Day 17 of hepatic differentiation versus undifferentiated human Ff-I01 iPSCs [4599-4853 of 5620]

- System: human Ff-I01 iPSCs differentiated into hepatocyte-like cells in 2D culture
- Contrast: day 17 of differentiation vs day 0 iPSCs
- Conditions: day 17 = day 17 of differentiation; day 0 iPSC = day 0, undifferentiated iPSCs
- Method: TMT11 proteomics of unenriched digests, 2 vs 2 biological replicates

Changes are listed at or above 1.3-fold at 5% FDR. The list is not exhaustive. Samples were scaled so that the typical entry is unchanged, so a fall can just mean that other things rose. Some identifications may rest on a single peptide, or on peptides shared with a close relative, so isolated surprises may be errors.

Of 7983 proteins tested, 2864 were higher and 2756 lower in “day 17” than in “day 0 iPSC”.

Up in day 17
- REEP4 (Receptor expression-enhancing protein 4) [Q9H6H4] — 2.3x, 2/2 agree
- INTS7 (Integrator complex subunit 7) [Q9NVH2] — 2.3x, 2/2 agree
- TMTC4 (Protein O-mannosyl-transferase TMTC4) [Q5T4D3] — 2.3x, 2/2 agree
- SNX13 (Sorting nexin-13) [B8ZZT9] — 2.3x, 2/2 agree
- MPDZ (Multiple PDZ domain protein) [F5H1U9] — 2.3x, 2/2 agree
- SRSF12 (Serine/arginine-rich splicing factor 12) [Q8WXF0] — 2.3x, 2/2 agree
- RHOBTB3 (Rho-related BTB domain-containing protein 3) [O94955] — 2.3x, 2/2 agree
- UBE2J2 (Ubiquitin-conjugating enzyme E2 J2) [B1AMF0] — 2.3x, 2/2 agree
- STXBP3 (Syntaxin-binding protein 3) [O00186] — 2.3x, 2/2 agree
- SPG7 (Mitochondrial inner membrane m-AAA protease component paraplegin) [Q9UQ90] — 2.3x, 2/2 agree
- CCNYL1 (Cyclin-Y-like protein 1) [Q8N7R7] — 2.3x, 2/2 agree
- TSSC1 (Protein TSSC1) [A8MUM1] — 2.3x, 2/2 agree
- MTFP1 (Mitochondrial fission process protein 1) [Q9UDX5] — 2.3x, 2/2 agree
- MRPS28 (Small ribosomal subunit protein bS1m) [Q9Y2Q9] — 2.3x, 2/2 agree
- NDUFB7 (NADH dehydrogenase [ubiquinone] 1 beta subcomplex subunit 7) [P17568] — 2.3x, 2/2 agree
- SIPA1L2 (Signal-induced proliferation-associated 1-like protein 2) [Q9P2F8] — 2.3x, 2/2 agree
- GNG10 (Guanine nucleotide-binding protein G(I)/G(S)/G(O) subunit gamma-10) [P50151] — 2.3x, 2/2 agree
- VAMP2 (Vesicle-associated membrane protein 2) [J3QRU4] — 2.3x, 2/2 agree
- STX4 (Syntaxin-4) [Q12846] — 2.3x, 2/2 agree
- DHRSX (Polyprenol dehydrogenase) [Q8N5I4] — 2.3x, 2/2 agree
- MRPS23 (Small ribosomal subunit protein mS23) [Q9Y3D9] — 2.2x, 2/2 agree
- PDSS1 (All trans-polyprenyl-diphosphate synthase PDSS1) [Q5T2R2] — 2.2x, 2/2 agree
- SLC9A8 (Sodium/hydrogen exchanger 8) [B4DIV9] — 2.2x, 2/2 agree
- ARL4D (ADP-ribosylation factor-like protein 4D) [P49703] — 2.2x, 2/2 agree
- TFRC (Transferrin receptor protein 1) [P02786] — 2.2x, 2/2 agree
- PCCB (Propionyl-CoA carboxylase beta chain, mitochondrial) [E9PDR0] — 2.2x, 2/2 agree
- NDUFA6 (NADH dehydrogenase [ubiquinone] 1 alpha subcomplex subunit 6) [P56556] — 2.2x, 2/2 agree
- IGFN1 (Immunoglobulin-like and fibronectin type III domain-containing protein 1) [Q86VF2] — 2.2x, 2/2 agree
- BLOC1S2 (Biogenesis of lysosome-related organelles complex 1 subunit 2) [Q6QNY1] — 2.2x, 2/2 agree
- PTPN1 (Tyrosine-protein phosphatase non-receptor type 1) [P18031] — 2.2x, 2/2 agree
- MTRF1 (Peptide chain release factor 1, mitochondrial) [O75570] — 2.2x, 2/2 agree
- IMMT (MICOS complex subunit MIC60) [Q16891] — 2.2x, 2/2 agree
- MRPS10 (Small ribosomal subunit protein uS10m) [P82664] — 2.2x, 2/2 agree
- ATP2C1 (Calcium-transporting ATPase type 2C member 1) [P98194] — 2.2x, 2/2 agree
- FAM210A (Protein FAM210A) [K7EK00] — 2.2x, 2/2 agree
- RBMXL1 (RNA binding motif protein, X-linked-like-1) [Q96E39] — 2.2x, 2/2 agree
- NCOA6 (Nuclear receptor coactivator 6) [Q14686] — 2.2x, 2/2 agree
- OVCA2 (Esterase OVCA2) [Q8WZ82] — 2.2x, 2/2 agree
- METAP1D (Methionine aminopeptidase 1D, mitochondrial) [Q6UB28] — 2.2x, 2/2 agree
- GALK1 (Galactokinase) [P51570] — 2.2x, 2/2 agree
- CMC4 (Cx9C motif-containing protein 4) [P56277] — 2.2x, 2/2 agree
- PLPP3 (Phospholipid phosphatase 3) [O14495] — 2.2x, 2/2 agree
- CTSV (Cathepsin L2) [O60911] — 2.2x, 2/2 agree
- RAB5A (Ras-related protein Rab-5A) [P20339] — 2.2x, 2/2 agree
- GNPTAB (N-acetylglucosamine-1-phosphotransferase subunits alpha/beta) [Q3T906] — 2.2x, 2/2 agree
- MOV10 (Helicase MOV-10) [Q9HCE1] — 2.2x, 2/2 agree
- FAM83H (Protein FAM83H) [Q6ZRV2] — 2.2x, 2/2 agree
- INAVA (Innate immunity activator protein) [Q3KP66] — 2.2x, 2/2 agree
- MTERF4 (Transcription termination factor 4, mitochondrial) [Q7Z6M4] — 2.2x, 2/2 agree
- PPP1R18 (Phostensin) [Q6NYC8] — 2.2x, 2/2 agree
- DNAJC11 (DnaJ homolog subfamily C member 11) [Q9NVH1] — 2.2x, 2/2 agree
- ATP5PB (ATP synthase peripheral stalk subunit b, mitochondrial) [P24539] — 2.2x, 2/2 agree
- LONP2 (Lon protease homolog 2, peroxisomal) [Q86WA8] — 2.2x, 2/2 agree
- NDUFS8 (NADH dehydrogenase [ubiquinone] iron-sulfur protein 8, mitochondrial) [O00217] — 2.2x, 2/2 agree
- TSFM (Elongation factor Ts, mitochondrial) [P43897] — 2.2x, 2/2 agree
- GTPBP6 (Putative GTP-binding protein 6) [O43824] — 2.2x, 2/2 agree
- TIMM21 (Mitochondrial import inner membrane translocase subunit Tim21) [Q9BVV7] — 2.2x, 2/2 agree
- GPX1 (Glutathione peroxidase 1) [P07203] — 2.2x, 2/2 agree
- GRAMD1A (Protein Aster-A) [Q96CP6] — 2.2x, 2/2 agree
- ARRDC1 (Arrestin domain-containing protein 1) [Q5T371] — 2.2x, 2/2 agree
- ALKBH7 (Alpha-ketoglutarate-dependent dioxygenase alkB homolog 7, mitochondrial) [Q9BT30] — 2.2x, 2/2 agree
- ATL2 (Atlastin-2) [Q8NHH9] — 2.2x, 2/2 agree
- MRPS18B (Small ribosomal subunit protein mS40) [Q9Y676] — 2.2x, 2/2 agree
- CCDC141 (Coiled-coil domain-containing protein 141) [Q6ZP82] — 2.2x, 2/2 agree
- PYCR2 (Pyrroline-5-carboxylate reductase 2) [Q96C36] — 2.2x, 2/2 agree
- LRRC3 (Leucine-rich repeat-containing protein 3) [Q9BY71] — 2.2x, 2/2 agree
- SCAMP3 (Secretory carrier-associated membrane protein 3) [O14828] — 2.2x, 2/2 agree
- MTG1 (Mitochondrial ribosome-associated GTPase 1) [Q9BT17] — 2.2x, 2/2 agree
- COG8 (Conserved oligomeric Golgi complex subunit 8) [Q96MW5] — 2.2x, 2/2 agree
- ATP6V1H (V-type proton ATPase subunit H) [Q9UI12] — 2.2x, 2/2 agree
- ATP1B3 (Sodium/potassium-transporting ATPase subunit beta-3) [P54709] — 2.2x, 2/2 agree
- CD276 (CD276 antigen) [Q5ZPR3] — 2.2x, 2/2 agree
- DMAC2L (ATP synthase subunit s, mitochondrial) [Q99766] — 2.2x, 2/2 agree
- MX1 (Interferon-induced GTP-binding protein Mx1) [F8W8T1] — 2.2x, 2/2 agree
- GRAMD1B (GRAM domain-containing protein 1B) [J3KNL5] — 2.2x, 2/2 agree
- NDUFC1 (NADH dehydrogenase [ubiquinone] 1 subunit C1, mitochondrial) [O43677] — 2.2x, 2/2 agree
- SDF4 (45 kDa calcium-binding protein) [Q9BRK5] — 2.2x, 2/2 agree
- DYNLT3 (Dynein light chain Tctex-type 3) [A6NGJ0] — 2.2x, 2/2 agree
- GYLTL1B (Glycosyltransferase-like protein LARGE2) [E9PIZ2] — 2.2x, 2/2 agree
- M6PR (Cation-dependent mannose-6-phosphate receptor) [P20645] — 2.2x, 2/2 agree
- PDSS2 (All trans-polyprenyl-diphosphate synthase PDSS2) [Q86YH6] — 2.2x, 2/2 agree
- MRPL49 (Large ribosomal subunit protein mL49) [Q13405] — 2.2x, 2/2 agree
- TYRO3 (Receptor protein-tyrosine kinase) [H0YNK6] — 2.2x, 2/2 agree
- ANKRD13A (Ankyrin repeat domain-containing protein 13A) [Q8IZ07] — 2.2x, 2/2 agree
- FAM83F (Protein FAM83F) [Q8NEG4] — 2.2x, 2/2 agree
- DEGS1 (Sphingolipid delta(4)-desaturase DES1) [O15121] — 2.2x, 2/2 agree
- POM121C (Nuclear envelope pore membrane protein POM 121C) [A8CG34] — 2.2x, 2/2 agree
- ATP6V1F (V-type proton ATPase subunit F) [Q16864] — 2.2x, 2/2 agree
- FCHO2 (F-BAR domain only protein 2) [Q0JRZ9] — 2.2x, 2/2 agree
- SCRIB (Protein scribble homolog) [Q14160] — 2.2x, 2/2 agree
- ITSN2 (Intersectin-2) [Q9NZM3] — 2.2x, 2/2 agree
- LDAH (UPF0554 protein C2orf43) [B5MDU6] — 2.2x, 2/2 agree
- ACTR3 (Actin-related protein 3) [P61158] — 2.2x, 2/2 agree
- MRPS26 (Small ribosomal subunit protein mS26) [Q9BYN8] — 2.2x, 2/2 agree
- SVIP (Small VCP/p97-interacting protein) [Q8NHG7] — 2.2x, 2/2 agree
- ARPC2 (Actin-related protein 2/3 complex subunit 2) [O15144] — 2.1x, 2/2 agree
- MICU1 (Calcium uptake protein 1, mitochondrial) [H9KVB8] — 2.1x, 2/2 agree
- ARMC10 (Armadillo repeat-containing protein 10) [Q8N2F6] — 2.1x, 2/2 agree
- GNB1 (Guanine nucleotide-binding protein G(I)/G(S)/G(T) subunit beta-1) [P62873] — 2.1x, 2/2 agree
- NDUFAF7 (Protein arginine methyltransferase NDUFAF7, mitochondrial) [Q7L592] — 2.1x, 2/2 agree
- TIMM50 (Mitochondrial import inner membrane translocase subunit TIM50) [Q3ZCQ8] — 2.1x, 2/2 agree
- CENPV (Centromere protein V) [Q7Z7K6] — 2.1x, 2/2 agree
- TOR2A (Torsin-2A) [Q5JU69] — 2.1x, 2/2 agree
- AGPAT4 (1-acyl-sn-glycerol-3-phosphate acyltransferase delta) [Q9NRZ5] — 2.1x, 2/2 agree
- MRPS15 (Small ribosomal subunit protein uS15m) [P82914] — 2.1x, 2/2 agree
- UBE2G2 (Ubiquitin-conjugating enzyme E2 G2) [P60604] — 2.1x, 2/2 agree
- TMEM230 (Transmembrane protein 230) [Q96A57] — 2.1x, 2/2 agree
- MT-ATP8 (ATP synthase F(0) complex subunit 8) [P03928] — 2.1x, 2/2 agree
- COX20 (Cytochrome c oxidase assembly protein COX20, mitochondrial) [Q5RI15] — 2.1x, 2/2 agree
- PCCA (Propionyl-CoA carboxylase alpha chain, mitochondrial) [P05165] — 2.1x, 2/2 agree
- SLCO2A1 (Solute carrier organic anion transporter family member 2A1) [Q92959] — 2.1x, 2/2 agree
- XPNPEP3 (Xaa-Pro aminopeptidase 3) [Q9NQH7] — 2.1x, 2/2 agree
- C6orf132 (Uncharacterized protein C6orf132) [Q5T0Z8] — 2.1x, 2/2 agree
- BCS1L (Mitochondrial chaperone BCS1) [Q9Y276] — 2.1x, 2/2 agree
- TIMM17A (Mitochondrial import inner membrane translocase subunit Tim17-A) [Q99595] — 2.1x, 2/2 agree
- MGST3 (Microsomal glutathione S-transferase 3) [Q5VV89] — 2.1x, 2/2 agree
- CLPX (ATP-dependent clpX-like chaperone, mitochondrial) [O76031] — 2.1x, 2/2 agree
- SEPTIN2 (Septin-2) [Q15019] — 2.1x, 2/2 agree
- TXNDC12 (Thioredoxin domain-containing protein 12) [O95881] — 2.1x, 2/2 agree
- PTP4A2 (Protein tyrosine phosphatase type IVA 2) [Q12974] — 2.1x, 2/2 agree
- FBXL20 (F-box/LRR-repeat protein 20) [J3KTA1] — 2.1x, 2/2 agree
- PYGB (Glycogen phosphorylase, brain form) [P11216] — 2.1x, 2/2 agree
- CDKN1C (Cyclin-dependent kinase inhibitor 1C) [P49918] — 2.1x, 2/2 agree
- CDKN2AIP (CDKN2A-interacting protein) [Q9NXV6] — 2.1x, 2/2 agree
- LRP6 (Low-density lipoprotein receptor-related protein 6) [F5H7J9] — 2.1x, 2/2 agree
- NLRX1 (NLR family member X1) [Q86UT6] — 2.1x, 2/2 agree
- ARPC5 (Actin-related protein 2/3 complex subunit 5) [O15511] — 2.1x, 2/2 agree
- KLHL36 (Kelch-like protein 36) [Q8N4N3] — 2.1x, 2/2 agree

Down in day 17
- UTP6 (U3 small nucleolar RNA-associated protein 6 homolog) [Q9NYH9] — 1.9x, 2/2 agree
- CHAMP1 (Chromosome alignment-maintaining phosphoprotein 1) [Q96JM3] — 1.9x, 2/2 agree
- KARS1 (Lysine--tRNA ligase) [Q15046] — 1.9x, 2/2 agree
- EWSR1 (EWS RNA binding protein 1) [H7BY36] — 1.9x, 2/2 agree
- KLHL9 (Kelch-like protein 9) [Q9P2J3] — 1.9x, 2/2 agree
- EIF2B5 (Translation initiation factor eIF-2B subunit epsilon) [E9PC74] — 1.9x, 2/2 agree
- PSMC1 (26S proteasome regulatory subunit 4) [P62191] — 1.9x, 2/2 agree
- TNFRSF12A (Tumor necrosis factor receptor superfamily member 12A) [Q9NP84] — 1.9x, 2/2 agree
- LZIC (Protein LZIC) [Q8WZA0] — 1.9x, 2/2 agree
- RNF169 (E3 ubiquitin-protein ligase RNF169) [Q8NCN4] — 1.9x, 2/2 agree
- DENND1A (DENN domain-containing protein 1A) [Q8TEH3] — 1.9x, 2/2 agree
- TRIM24 (Transcription intermediary factor 1-alpha) [O15164] — 1.9x, 2/2 agree
- KIF1B (Kinesin-like protein KIF1B) [O60333] — 1.9x, 2/2 agree
- PSMB3 (Proteasome subunit beta type-3) [P49720] — 1.9x, 2/2 agree
- TRAPPC6B (Trafficking protein particle complex subunit 6B) [Q86SZ2] — 1.9x, 2/2 agree
- HEXIM1 (Protein HEXIM1) [O94992] — 1.9x, 2/2 agree
- HMGA1 (High mobility group protein HMG-I/HMG-Y) [P17096] — 1.9x, 2/2 agree
- CFAP20 (Cilia- and flagella-associated protein 20) [Q9Y6A4] — 1.9x, 2/2 agree
- PSMD4 (26S proteasome non-ATPase regulatory subunit 4) [P55036] — 1.9x, 2/2 agree
- ELOF1 (Transcription elongation factor 1 homolog) [K7EN05] — 1.9x, 2/2 agree
- YEATS2 (YEATS domain-containing protein 2) [Q9ULM3] — 1.9x, 2/2 agree
- NLN (Neurolysin, mitochondrial) [Q9BYT8] — 1.9x, 2/2 agree
- DOCK1 (Dedicator of cytokinesis protein 1) [Q14185] — 1.9x, 2/2 agree
- EIF2AK2 (Interferon-induced, double-stranded RNA-activated protein kinase) [P19525] — 1.9x, 2/2 agree
- FSCN1 (Fascin) [Q16658] — 1.9x, 2/2 agree
- DCTD (Deoxycytidylate deaminase) [P32321] — 1.9x, 2/2 agree
- BDH2 (Dehydrogenase/reductase SDR family member 6) [Q9BUT1] — 1.9x, 2/2 agree
- UTP25 (U3 small nucleolar RNA-associated protein 25 homolog) [Q68CQ4] — 1.9x, 2/2 agree
- TXN (Thioredoxin) [P10599] — 1.9x, 2/2 agree
- SCAF1 (Splicing factor, arginine/serine-rich 19) [Q9H7N4] — 1.9x, 2/2 agree
- NMT1 (Glycylpeptide N-tetradecanoyltransferase 1) [P30419] — 1.9x, 2/2 agree
- ANKS1A (Ankyrin repeat and SAM domain-containing protein 1A) [Q92625] — 1.9x, 2/2 agree
- EIF1AY (Eukaryotic translation initiation factor 1A, Y-chromosomal) [O14602] — 1.9x, 2/2 agree
- PSMC2 (26S proteasome regulatory subunit 7) [P35998] — 1.9x, 2/2 agree
- EIF3A (Eukaryotic translation initiation factor 3 subunit A) [Q14152] — 1.9x, 2/2 agree
- ANAPC16 (Anaphase-promoting complex subunit 16) [Q96DE5] — 1.9x, 2/2 agree
- RANGAP1 (Ran GTPase-activating protein 1) [P46060] — 1.9x, 2/2 agree
- CYRIB (CYFIP-related Rac1 interactor B) [Q9NUQ9] — 1.9x, 2/2 agree
- RACK1 (Small ribosomal subunit protein RACK1) [P63244] — 1.9x, 2/2 agree
- ABRAXAS2 (BRISC complex subunit Abraxas 2) [Q15018] — 1.9x, 2/2 agree
- GSTP1 (Glutathione S-transferase P) [P09211] — 1.9x, 2/2 agree
- FAM175A (BRCA1-A complex subunit Abraxas) [D6REL5] — 1.9x, 2/2 agree
- AVL9 (Late secretory pathway protein AVL9 homolog) [B8ZZW5] — 1.9x, 2/2 agree
- ACTR1B (Beta-centractin) [P42025] — 1.9x, 2/2 agree
- HLA-A (HLA class I histocompatibility antigen, A alpha chain) [P04439] — 1.9x, 2/2 agree
- TBP (TATA-box-binding protein) [P20226] — 1.9x, 2/2 agree
- SUMO1 (Small ubiquitin-related modifier 1) [B8ZZN6] — 1.9x, 2/2 agree
- SKIC3 (Superkiller complex protein 3) [Q6PGP7] — 1.9x, 2/2 agree
- GTF3C3 (General transcription factor 3C polypeptide 3) [Q9Y5Q9] — 1.9x, 2/2 agree
- PMF1 (Polyamine-modulated factor 1) [Q6P1K2] — 1.8x, 2/2 agree
- PGLS (6-phosphogluconolactonase) [O95336] — 1.8x, 2/2 agree
- NANS (N-acetylneuraminate-9-phosphate synthase) [Q9NR45] — 1.8x, 2/2 agree
- PTPN23 (Tyrosine-protein phosphatase non-receptor type 23) [Q9H3S7] — 1.8x, 2/2 agree
- RTCB (RNA-splicing ligase RtcB homolog) [Q9Y3I0] — 1.8x, 2/2 agree
- PSMB5 (Proteasome subunit beta type-5) [P28074] — 1.8x, 2/2 agree
- EIF2B4 (Translation initiation factor eIF2B subunit delta) [Q9UI10] — 1.8x, 2/2 agree
- POLR2E (DNA-directed RNA polymerases I, II, and III subunit RPABC1) [P19388] — 1.8x, 2/2 agree
- PSMA6 (Proteasome subunit alpha type) [G3V5Z7] — 1.8x, 2/2 agree
- STRN3 (Striatin-3) [Q13033] — 1.8x, 2/2 agree
- TIA1 (Nucleolysin TIA-1 isoform p40) [F8W8I6] — 1.8x, 2/2 agree
- TAF8 (Transcription initiation factor TFIID subunit 8) [Q7Z7C8] — 1.8x, 2/2 agree
- MTREX (Exosome RNA helicase MTR4) [P42285] — 1.8x, 2/2 agree
- DDHD1 (Phospholipase DDHD1) [Q8NEL9] — 1.8x, 2/2 agree
- BRD1 (Bromodomain-containing protein 1) [O95696] — 1.8x, 2/2 agree
- USP36 (Ubiquitin carboxyl-terminal hydrolase 36) [Q9P275] — 1.8x, 2/2 agree
- PUM2 (Pumilio homolog 2) [Q8TB72] — 1.8x, 2/2 agree
- CYB5R4 (Cytochrome b5 reductase 4) [Q7L1T6] — 1.8x, 2/2 agree
- PRCC (Proline-rich protein PRCC) [A6NG79] — 1.8x, 2/2 agree
- ZNF281 (Zinc finger protein 281) [Q9Y2X9] — 1.8x, 2/2 agree
- EIF6 (Eukaryotic translation initiation factor 6) [P56537] — 1.8x, 2/2 agree
- GBE1 (1,4-alpha-glucan-branching enzyme) [Q04446] — 1.8x, 2/2 agree
- ADNP (Activity-dependent neuroprotector homeobox protein) [Q9H2P0] — 1.8x, 2/2 agree
- SMC1A (Structural maintenance of chromosomes protein 1A) [Q14683] — 1.8x, 2/2 agree
- TRIM27 (Zinc finger protein RFP) [P14373] — 1.8x, 2/2 agree
- EPB41 (Protein 4.1) [P11171] — 1.8x, 2/2 agree
- ELL (RNA polymerase II elongation factor ELL) [P55199] — 1.8x, 2/2 agree
- ARFGAP2 (ADP-ribosylation factor GTPase-activating protein 2) [Q8N6H7] — 1.8x, 2/2 agree
- RAF1 (RAF proto-oncogene serine/threonine-protein kinase) [P04049] — 1.8x, 2/2 agree
- UTP18 (U3 small nucleolar RNA-associated protein 18 homolog) [Q9Y5J1] — 1.8x, 2/2 agree
- IMP3 (U3 small nucleolar ribonucleoprotein protein IMP3) [Q9NV31] — 1.8x, 2/2 agree
- MPHOSPH10 (U3 small nucleolar ribonucleoprotein protein MPP10) [O00566] — 1.8x, 2/2 agree
- DLGAP4 (Disks large-associated protein 4) [Q9Y2H0] — 1.8x, 2/2 agree
- NT5C (5'(3')-deoxyribonucleotidase, cytosolic type) [Q8TCD5] — 1.8x, 2/2 agree
- SRSF6 (Serine/arginine-rich splicing factor 6) [Q13247] — 1.8x, 2/2 agree
- CD2AP (CD2-associated protein) [Q9Y5K6] — 1.8x, 2/2 agree
- EIF3H (Eukaryotic translation initiation factor 3 subunit H) [B3KS98] — 1.8x, 2/2 agree
- PPIP5K2 (Inositol hexakisphosphate and diphosphoinositol-pentakisphosphate kinase 2) [O43314] — 1.8x, 2/2 agree
- Q5HYZ1 — 1.8x, 2/2 agree
- EDF1 (Endothelial differentiation-related factor 1) [O60869] — 1.8x, 2/2 agree
- HTT (Huntingtin) [P42858] — 1.8x, 2/2 agree
- GRB2 (Growth factor receptor-bound protein 2) [P62993] — 1.8x, 2/2 agree
- KPNA1 (Importin subunit alpha-5) [P52294] — 1.8x, 2/2 agree
- RPS24 (40S ribosomal protein S24) [E7ETK0] — 1.8x, 2/2 agree
- DDX50 (ATP-dependent RNA helicase DDX50) [Q9BQ39] — 1.8x, 2/2 agree
- UPP1 (Uridine phosphorylase 1) [Q16831] — 1.8x, 2/2 agree
- UCHL5 (Ubiquitin carboxyl-terminal hydrolase) [Q5LJA5] — 1.8x, 2/2 agree
- ADI1 (Acireductone dioxygenase) [Q9BV57] — 1.8x, 2/2 agree
- KIF3B (Kinesin-like protein KIF3B) [O15066] — 1.8x, 2/2 agree
- POP1 (Ribonucleases P/MRP protein subunit POP1) [Q99575] — 1.8x, 2/2 agree
- PNP (Purine nucleoside phosphorylase) [P00491] — 1.8x, 2/2 agree
- WDR89 (WD repeat-containing protein 89) [Q96FK6] — 1.8x, 2/2 agree
- BPTF (Nucleosome-remodeling factor subunit BPTF) [Q12830] — 1.8x, 2/2 agree
- KDM4A (Lysine-specific demethylase 4A) [O75164] — 1.8x, 2/2 agree
- TAF10 (Transcription initiation factor TFIID subunit 10) [Q12962] — 1.8x, 2/2 agree
- SCAI (Protein SCAI) [Q8N9R8] — 1.8x, 2/2 agree
- PSMC6 (26S proteasome regulatory subunit 10B) [P62333] — 1.8x, 2/2 agree
- GARS1 (Glycine--tRNA ligase) [P41250] — 1.8x, 2/2 agree
- REPS1 (RalBP1-associated Eps domain-containing protein 1) [Q96D71] — 1.8x, 2/2 agree
- RPP38 (Ribonuclease P protein subunit p38) [P78345] — 1.8x, 2/2 agree
- RABGGTA (Geranylgeranyl transferase type-2 subunit alpha) [Q92696] — 1.8x, 2/2 agree
- MAP2K3 (Dual specificity mitogen-activated protein kinase kinase 3) [P46734] — 1.8x, 2/2 agree
- ASH2L (Set1/Ash2 histone methyltransferase complex subunit ASH2) [Q9UBL3] — 1.8x, 2/2 agree
- CD2BP2 (CD2 antigen cytoplasmic tail-binding protein 2) [O95400] — 1.8x, 2/2 agree
- H1-4 (Histone H1.4) [P10412] — 1.8x, 2/2 agree
- CCNT2 (Cyclin-T2) [O60583] — 1.8x, 2/2 agree
- UTP4 (U3 small nucleolar RNA-associated protein 4 homolog) [Q969X6] — 1.8x, 2/2 agree
- MORC2 (ATPase MORC2) [Q9Y6X9] — 1.8x, 2/2 agree
- SFSWAP (Splicing factor, suppressor of white-apricot homolog) [Q12872] — 1.8x, 2/2 agree
- CHMP1A (Charged multivesicular body protein 1a) [Q9HD42] — 1.8x, 2/2 agree
- REL (Proto-oncogene c-Rel) [Q04864] — 1.8x, 2/2 agree
- EIF4G1 (Eukaryotic translation initiation factor 4 gamma 1) [E7EX73] — 1.8x, 2/2 agree
- RSL1D1 (Ribosomal L1 domain-containing protein 1) [O76021] — 1.8x, 2/2 agree
- PIP4K2B (Phosphatidylinositol 5-phosphate 4-kinase type-2 beta) [P78356] — 1.8x, 2/2 agree
- ENY2 (Transcription and mRNA export factor ENY2) [Q9NPA8] — 1.8x, 2/2 agree
- DNTTIP2 (Deoxynucleotidyltransferase terminal-interacting protein 2) [Q5QJE6] — 1.8x, 2/2 agree
- BRD8 (Bromodomain-containing protein 8) [Q9H0E9] — 1.8x, 2/2 agree
- VCPIP1 (Deubiquitinating protein VCPIP1) [Q96JH7] — 1.8x, 2/2 agree